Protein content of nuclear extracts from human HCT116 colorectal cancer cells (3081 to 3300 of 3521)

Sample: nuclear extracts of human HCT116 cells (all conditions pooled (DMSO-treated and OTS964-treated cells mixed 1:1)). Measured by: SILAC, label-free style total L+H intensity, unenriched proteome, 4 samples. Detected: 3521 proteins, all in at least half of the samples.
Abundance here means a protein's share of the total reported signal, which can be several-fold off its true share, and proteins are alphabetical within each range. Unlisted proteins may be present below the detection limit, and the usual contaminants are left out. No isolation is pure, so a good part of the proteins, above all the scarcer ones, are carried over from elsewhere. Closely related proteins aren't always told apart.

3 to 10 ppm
  Golgi resident protein GCP60 (ACBD3); usual location: Golgi and mitochondrion
  Methylglutaconyl-CoA hydratase, mitochondrial (AUH); usual location: mitochondrion
  Protein BRICK1 (BRK1); usual location: cytoplasm and cytoskeleton
  Cingulin-like protein 1 (CGNL1); usual location: cell junction and tight junction
  Chromodomain-helicase-DNA-binding protein 1-like (CHD1L); usual location: nucleus and chromosome
  Plasma membrane ascorbate-dependent reductase CYBRD1 (CYBRD1); usual location: cell membrane and apical cell membrane
  DDB1- and CUL4-associated factor 11 (DCAF11)
  Probable ATP-dependent RNA helicase DDX28 (DDX28); usual location: nucleus and mitochondrion
  DnaJ homolog subfamily B member 12 (DNAJB12); usual location: endoplasmic reticulum and nucleus
  Evolutionarily conserved signaling intermediate in Toll pathway, mitochondrial (ECSIT); usual location: cytoplasm and nucleus
  Oxaloacetate tautomerase FAHD2A, mitochondrial (FAHD2A/FAHD2B); usual location: mitochondrion
  Golgi-associated PDZ and coiled-coil motif-containing protein (GOPC); usual location: cytoplasm and Golgi
  General transcription factor IIH subunit 3 (GTF2H3); usual location: nucleus
  INO80 complex subunit D (INO80D); usual location: nucleus
  Integrator complex subunit 7 (INTS7); usual location: nucleus and chromosome
  Interferon regulatory factor 2-binding protein 2 (IRF2BP2); usual location: cytoplasm and nucleus
  Integrin alpha-5 (ITGA5); usual location: cell membrane and cell junction
  VIP36-like protein (LMAN2L); usual location: endoplasmic reticulum and Golgi
  Protein LSM12 (LSM12); usual location: cytoplasm
  Alpha-mannosidase 2 (MAN2A1); usual location: Golgi
  Methionine--tRNA ligase, mitochondrial (MARS2); usual location: mitochondrion
  MAU2 chromatid cohesion factor homolog (MAU2); usual location: nucleus and nucleoplasm
  3-mercaptopyruvate sulfurtransferase (MPST); usual location: cytoplasm and mitochondrion
  Translation initiation factor IF-2, mitochondrial (MTIF2); usual location: mitochondrion
  NGFI-A-binding protein 2 (NAB2); usual location: nucleus
  Protein arginine methyltransferase NDUFAF7, mitochondrial (NDUFAF7); usual location: mitochondrion
  Cytosolic Fe-S cluster assembly factor NUBP2 (NUBP2); usual location: nucleus and cytoplasm
  Prolyl 3-hydroxylase OGFOD1 (OGFOD1); usual location: cytoplasm and nucleus
  Protein polybromo-1 (PBRM1); usual location: nucleus
  DNA-directed RNA polymerase I subunit RPA43 (POLR1F); usual location: nucleus and nucleolus
  Pyrroline-5-carboxylate reductase 3 (PYCR3); usual location: cytoplasm
  Ras-related protein Rab-3A (RAB3A); usual location: cytoplasm and cytosol
  Ras-related protein Rab-5B (RAB5B); usual location: cell membrane and early endosome membrane
  RNA exonuclease 4 (REXO4); usual location: nucleus and nucleolus
  Epimerase family protein SDR39U1 (SDR39U1)
  Sorting nexin-6 (SNX6); usual location: early endosome and early endosome membrane
  E3 ubiquitin-protein ligase synoviolin (SYVN1); usual location: endoplasmic reticulum
  TIP41-like protein (TIPRL); usual location: cytoplasm
  Trafficking protein particle complex subunit 3 (TRAPPC3); usual location: Golgi and endoplasmic reticulum
  tRNA (adenine(58)-N(1))-methyltransferase non-catalytic subunit TRM6 (TRMT6); usual location: nucleus
  Alpha-taxilin (TXLNA)
  Protein Wiz (WIZ); usual location: nucleus
  Box C/D snoRNA protein 1 (ZNHIT6)

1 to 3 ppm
  Actin-binding LIM protein 1 (ABLIM1); usual location: cytoplasm and cytoskeleton
  Long-chain-fatty-acid--CoA ligase 1 (ACSL1); usual location: mitochondrion and peroxisome
  Afadin (AFDN); usual location: cell junction and adherens junction
  ATPase family gene 2 protein homolog A (AFG2A); usual location: cytoplasm and mitochondrion
  A-kinase anchor protein 17A (AKAP17A); usual location: nucleus
  5-aminolevulinate synthase, non-specific, mitochondrial (ALAS1); usual location: mitochondrion
  E3 ubiquitin-protein ligase AMFR (AMFR); usual location: endoplasmic reticulum
  Ankyrin repeat and LEM domain-containing protein 2 (ANKLE2); usual location: endoplasmic reticulum
  DNA dC->dU-editing enzyme APOBEC-3B (APOBEC3B); usual location: nucleus
  Amyloid-beta precursor protein (APP); usual location: cell membrane and membrane
  Rho GTPase-activating protein 29 (ARHGAP29)
  AT-rich interactive domain-containing protein 2 (ARID2); usual location: nucleus
  ADP-ribosylation factor-like protein 6-interacting protein 4 (ARL6IP4); usual location: nucleus and nucleolus
  Arf-GAP with SH3 domain, ANK repeat and PH domain-containing protein 2 (ASAP2); usual location: cytoplasm and Golgi
  Argininosuccinate lyase (ASL)
  Galactosylgalactosylxylosylprotein 3-beta-glucuronosyltransferase 3 (B3GAT3); usual location: Golgi
  Protein BANP (BANP); usual location: nucleus and cytoplasm
  Coiled-coil domain-containing protein 97 (CCDC97); usual location: nucleus
  Cell division cycle protein 23 homolog (CDC23)
  Serine/threonine-protein kinase MRCK beta (CDC42BPB); usual location: cytoplasm and cell membrane
  Chitinase domain-containing protein 1 (CHID1); usual location: secreted and lysosome
  Probable cytosolic iron-sulfur protein assembly protein CIAO1 (CIAO1); usual location: cytoplasm
  Ceroid-lipofuscinosis neuronal protein 6 (CLN6); usual location: endoplasmic reticulum
  CCR4-NOT transcription complex subunit 2 (CNOT2); usual location: cytoplasm and nucleus
  CCR4-NOT transcription complex subunit 3 (CNOT3); usual location: cytoplasm and nucleus
  Protein canopy homolog 3 (CNPY3); usual location: endoplasmic reticulum
  Cytochrome c oxidase assembly factor 3 homolog, mitochondrial (COA3); usual location: mitochondrion
  Cytochrome c oxidase assembly protein COX11, mitochondrial (COX11); usual location: mitochondrion
  Death domain-associated protein 6 (DAXX); usual location: cytoplasm and nucleus
  DNA fragmentation factor subunit beta (DFFB); usual location: cytoplasm and nucleus
  ATP-dependent RNA helicase DHX33 (DHX33); usual location: nucleus and nucleolus
  DnaJ homolog subfamily C member 10 (DNAJC10); usual location: endoplasmic reticulum
  DnaJ homolog subfamily C member 13 (DNAJC13); usual location: early endosome and early endosome membrane
  Dedicator of cytokinesis protein 1 (DOCK1); usual location: cytoplasm and membrane
  Sister chromatid cohesion protein DCC1 (DSCC1); usual location: nucleus
  Transcription factor E2F3 (E2F3); usual location: nucleus
  Translation initiation factor eIF2B subunit delta (EIF2B4); usual location: cytoplasm and cytosol
  Translation initiation factor eIF2B subunit epsilon (EIF2B5); usual location: cytoplasm and cytosol
  ER membrane protein complex subunit 3 (EMC3); usual location: endoplasmic reticulum
  Echinoderm microtubule-associated protein-like 2 (EML2); usual location: cytoplasm and cytoskeleton
  Band 4.1-like protein 1 (EPB41L1); usual location: cytoplasm and cytoskeleton
  Epsin-1 (EPN1); usual location: cytoplasm and cell membrane
  Epidermal growth factor receptor substrate 15-like 1 (EPS15L1); usual location: cell membrane and nucleus
  General transcription and DNA repair factor IIH helicase/translocase subunit XPB (ERCC3); usual location: nucleus
  Protein phosphatase EYA3 (EYA3); usual location: cytoplasm and nucleus
  Fanconi anemia group D2 protein (FANCD2); usual location: nucleus
  FAST kinase domain-containing protein 5, mitochondrial (FASTKD5); usual location: mitochondrion
  F-box only protein 38 (FBXO38); usual location: cytoplasm and cytosol
  FAD synthase (FLAD1); usual location: mitochondrion and cytoplasm
  Fragile X messenger ribonucleoprotein 1 (FMR1); usual location: cytoplasm and cytoplasmic ribonucleoprotein granule
  Alpha-ketoglutarate-dependent dioxygenase FTO (FTO); usual location: nucleus and cytoplasm
  N-acetylgalactosaminyltransferase 7 (GALNT7); usual location: Golgi
  Lysosomal acid glucosylceramidase (GBA1); usual location: lysosome
  Golgi-associated plant pathogenesis-related protein 1 (GLIPR2); usual location: Golgi
  Mannose-1-phosphate guanylyltransferase regulatory subunit alpha (GMPPA); usual location: cytoplasm
  Golgi phosphoprotein 3 (GOLPH3); usual location: Golgi and mitochondrion
  Grainyhead-like protein 2 homolog (GRHL2); usual location: nucleus and membrane
  Glycogen synthase kinase-3 alpha (GSK3A)
  General transcription factor IIE subunit 1 (GTF2E1); usual location: nucleus
  General transcription factor IIH subunit 1 (GTF2H1); usual location: nucleus
  General transcription factor IIH subunit 2-like protein (GTF2H2C/GTF2H2); usual location: nucleus
  Very-long-chain (3R)-3-hydroxyacyl-CoA dehydratase 2 (HACD2); usual location: endoplasmic reticulum
  5'-deoxynucleotidase HDDC2 (HDDC2)
  HEAT repeat-containing protein 3 (HEATR3)
  High mobility group protein 20A (HMG20A); usual location: nucleus
  Inhibitor of nuclear factor kappa-B kinase-interacting protein (IKBIP); usual location: endoplasmic reticulum
  Inosine-5'-monophosphate dehydrogenase 1 (IMPDH1); usual location: cytoplasm and nucleus
  Integrin alpha-V (ITGAV); usual location: cell membrane and cell junction
  LanC-like protein 2 (LANCL2); usual location: nucleus and cytoplasm
  LON peptidase N-terminal domain and RING finger protein 1 (LONRF1)
  Mitotic spindle assembly checkpoint protein MAD1 (MAD1L1); usual location: nucleus and chromosome
  Mitotic spindle assembly checkpoint protein MAD2A (MAD2L1); usual location: nucleus and chromosome
  Melanoma-associated antigen D2 (MAGED2)
  Microtubule-associated protein 1S (MAP1S); usual location: nucleus and cytoplasm
  E3 ubiquitin-protein ligase MARCHF5 (MARCHF5); usual location: mitochondrion and endoplasmic reticulum
  Muscleblind-like protein 2 (MBNL2); usual location: nucleus and cytoplasm
  Mediator of RNA polymerase II transcription subunit 11 (MED11); usual location: nucleus
  Mediator of RNA polymerase II transcription subunit 18 (MED18); usual location: nucleus
  Mediator of RNA polymerase II transcription subunit 21 (MED21); usual location: nucleus
  RNA N(6)-adenosine-methyltransferase METTL16 (METTL16); usual location: nucleus and cytoplasm
  Protein ENL (MLLT1); usual location: nucleus
  Mitochondrial fission process protein 1 (MTFP1); usual location: mitochondrion
  Unconventional myosin-XIX (MYO19); usual location: mitochondrion and cytoplasm
  SOSS complex subunit B1 (NABP2); usual location: nucleus
  Protein Niban 1 (NIBAN1); usual location: cytoplasm and membrane
  NACHT, LRR and PYD domains-containing protein 2 (NLRP2); usual location: cytoplasm
  Nicotinamide/nicotinic acid mononucleotide adenylyltransferase 1 (NMNAT1); usual location: nucleus
  NPC intracellular cholesterol transporter 1 (NPC1); usual location: late endosome membrane and lysosome
  Nuclear receptor-binding protein (NRBP1); usual location: cytoplasm and cell cortex
  Non-structural maintenance of chromosomes element 1 homolog (NSMCE1); usual location: nucleus and chromosome
  Non-structural maintenance of chromosomes element 3 homolog (NSMCE3); usual location: cytoplasm and nucleus
  5-cytosine rRNA methyltransferase NSUN4 (NSUN4); usual location: mitochondrion
  5'(3')-deoxyribonucleotidase, cytosolic type (NT5C); usual location: cytoplasm
  Endonuclease III-like protein 1 (NTHL1); usual location: nucleus and mitochondrion
  Nucleolar and spindle-associated protein 1 (NUSAP1); usual location: cytoplasm and nucleus
  2-oxoglutarate and iron-dependent oxygenase domain-containing protein 3 (OGFOD3); usual location: membrane
  Protein OS-9 (OS9); usual location: endoplasmic reticulum
  Oxysterol-binding protein-related protein 11 (OSBPL11); usual location: late endosome membrane and Golgi
  Osteoclast-stimulating factor 1 (OSTF1); usual location: cytoplasm
  Polyadenylate-binding protein-interacting protein 2 (PAIP2); usual location: cytoplasm
  Partitioning defective 3 homolog (PARD3); usual location: cytoplasm and endomembrane system
  Pre-B-cell leukemia transcription factor-interacting protein 1 (PBXIP1); usual location: cytoplasm and cytoskeleton
  Pre-mRNA cleavage complex 2 protein Pcf11 (PCF11); usual location: nucleus
  Ethanolamine-phosphate cytidylyltransferase (PCYT2)
  Phosphatidylinositol 4-kinase type 2-alpha (PI4K2A); usual location: Golgi and membrane raft
  Phosphatidylinositol 4-phosphate 3-kinase C2 domain-containing subunit beta (PIK3C2B); usual location: microsome and cell membrane
  Phosphatidylinositol 3-kinase regulatory subunit alpha (PIK3R1)
  Phospholipase A-2-activating protein (PLAA); usual location: nucleus and cytoplasm
  1-phosphatidylinositol 4,5-bisphosphate phosphodiesterase delta-3 (PLCD3); usual location: membrane and cytoplasm
  Phospholipid phosphatase 2 (PLPP2); usual location: membrane and cell membrane
  Protein PML (PML); usual location: nucleus and nucleoplasm
  DNA polymerase alpha subunit B (POLA2); usual location: nucleus
  DNA polymerase epsilon catalytic subunit A (POLE); usual location: nucleus
  DNA polymerase subunit gamma-2 (POLG2); usual location: mitochondrion
  PRA1 family protein 2 (PRAF2); usual location: endosome membrane
  Protein arginine N-methyltransferase 3 (PRMT3); usual location: cytoplasm and cytosol
  Phosphoribosyl pyrophosphate synthase-associated protein 1 (PRPSAP1)
  26S proteasome non-ATPase regulatory subunit 10 (PSMD10); usual location: cytoplasm and nucleus
  Prostaglandin reductase 1 (PTGR1); usual location: cytoplasm
  Securin (PTTG1/PTTG2/PTTG3P); usual location: cytoplasm and nucleus
  RNA-binding protein 7 (RBM7); usual location: nucleus and nucleoplasm
  RCC1-like G exchanging factor-like protein (RCC1L); usual location: mitochondrion
  Transcription factor p65 (RELA); usual location: nucleus and cytoplasm
  Rhomboid domain-containing protein 2 (RHBDD2); usual location: Golgi
  RAD50-interacting protein 1 (RINT1); usual location: cytoplasm and endoplasmic reticulum
  RNA ligase 1 (RLIG1)
  Ribose-5-phosphate isomerase (RPIA)
  RNA 3'-terminal phosphate cyclase (RTCA); usual location: nucleus and nucleoplasm
  Protein SAAL1 (SAAL1); usual location: nucleus
  Histone deacetylase complex subunit SAP30 (SAP30); usual location: nucleus
  Syndecan-1 (SDC1); usual location: membrane and secreted
  Stromal cell-derived factor 2 (SDF2); usual location: secreted
  Adapter SH3BGRL (SH3BGRL); usual location: cytoplasm and cytosol
  Endophilin-B2 (SH3GLB2); usual location: cytoplasm
  NAD-dependent protein deacylase sirtuin-6 (SIRT6); usual location: nucleus and chromosome
  Electrogenic aspartate/glutamate antiporter SLC25A13, mitochondrial (SLC25A13); usual location: mitochondrion
  Mitochondrial thiamine pyrophosphate carrier (SLC25A19); usual location: mitochondrion
  Solute carrier family 35 member F2 (SLC35F2); usual location: membrane
  Pre-mRNA-splicing factor SLU7 (SLU7); usual location: nucleus and cytoplasm
  Structural maintenance of chromosomes protein 5 (SMC5); usual location: nucleus and chromosome
  Protein-lysine N-trimethyltransferase SMYD5 (SMYD5); usual location: cytoplasm
  C-Jun-amino-terminal kinase-interacting protein 4 (SPAG9); usual location: cytoplasm and perinuclear region
  Spindlin-1 (SPIN1); usual location: nucleus and nucleolus
  Serum response factor-binding protein 1 (SRFBP1); usual location: cytoplasm and perinuclear region
  Stromal interaction molecule 1 (STIM1); usual location: cell membrane and endoplasmic reticulum
  Syntaxin-18 (STX18); usual location: endoplasmic reticulum and Golgi
  Syntaxin-binding protein 3 (STXBP3); usual location: cytoplasm and cytosol
  Nesprin-1 (SYNE1); usual location: nucleus and cytoplasm
  Transcriptional adapter 3 (TADA3); usual location: nucleus
  Transcription initiation factor TFIID subunit 2 (TAF2); usual location: nucleus
  Transcription initiation factor TFIID subunit 6 (TAF6); usual location: nucleus
  Serine/threonine-protein kinase TAO1 (TAOK1); usual location: cytoplasm
  Antigen peptide transporter 1 (TAP1); usual location: endoplasmic reticulum
  TBC1 domain family member 23 (TBC1D23); usual location: Golgi and cytoplasmic vesicle
  Tubulin-folding cofactor B (TBCB); usual location: cytoplasm and cytoskeleton
  Tonsoku-like protein (TONSL); usual location: nucleus and chromosome
  TRIO and F-actin-binding protein (TRIOBP); usual location: nucleus and cytoplasm
  tRNA-splicing endonuclease subunit Sen34 (TSEN34); usual location: nucleus and nucleolus
  Testis-specific Y-encoded-like protein 1 (TSPYL1); usual location: nucleus and nucleolus
  Gamma-taxilin (TXLNG); usual location: nucleus and cytoplasm
  UDP-N-acetylhexosamine pyrophosphorylase (UAP1); usual location: cytoplasm and cytosol
  Ubiquitin-conjugating enzyme E2 A (UBE2A); usual location: late endosome and lysosome
  Ubiquitin-conjugating enzyme E2 variant 2 (UBE2V2)
  Upstream-binding protein 1 (UBP1); usual location: nucleus
  Ubiquinol-cytochrome c reductase complex assembly factor 1 (UQCC1); usual location: mitochondrion and cytoplasmic vesicle
  Vacuolar protein sorting-associated protein 18 homolog (VPS18); usual location: late endosome membrane and lysosome
  Vacuolar protein sorting-associated protein 45 (VPS45); usual location: Golgi and endosome membrane
  Actin-binding protein WASF2 (WASF2); usual location: cytoplasm and cytoskeleton
  WD repeat-containing protein 70 (WDR70)
  Exportin-4 (XPO4); usual location: cytoplasm and nucleus
  DNA repair protein XRCC4 (XRCC4); usual location: nucleus and chromosome
  Splicing factor YJU2 (YJU2); usual location: nucleus
  Zinc finger protein 185 (ZNF185); usual location: cytoplasm and cytoskeleton
  Zinc finger protein 24 (ZNF24); usual location: nucleus
  Zinc finger protein 592 (ZNF592); usual location: nucleus
  Zinc finger protein 692 (ZNF692); usual location: nucleus
  Zinc-regulated GTPase metalloprotein activator 1A (ZNG1A/ZNG1B/ZNG1E/…); usual location: nucleus